**1-deoxy-D-xylulose 5-phosphate reductoisomerase (dxr), Zymomonas mobilis**

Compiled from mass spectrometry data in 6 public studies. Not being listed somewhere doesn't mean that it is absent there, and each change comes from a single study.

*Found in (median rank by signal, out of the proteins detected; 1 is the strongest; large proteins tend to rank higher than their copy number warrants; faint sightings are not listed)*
- cultured cells; #260 of 1500 (6 studies, 170 to 350)

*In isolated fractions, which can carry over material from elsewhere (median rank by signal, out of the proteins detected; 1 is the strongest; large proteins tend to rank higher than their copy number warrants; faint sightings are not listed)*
- cultured cells, culture medium; #300 of 1200 (1 study)

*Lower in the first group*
- cell pellets of Zymomonas mobilis ZM4 expressing Caulobacter crescentus glycosyl hydrolase GH3 | cellobiose-adapted growth vs glucose growth | 1.5× (n=3)
- extracellular fraction (culture supernatant) of Zymomonas mobilis ZM4 expressing Caulobacter crescentus glycosyl hydrolase GH3 | cellobiose-adapted growth vs glucose growth | 1.9× (n=3)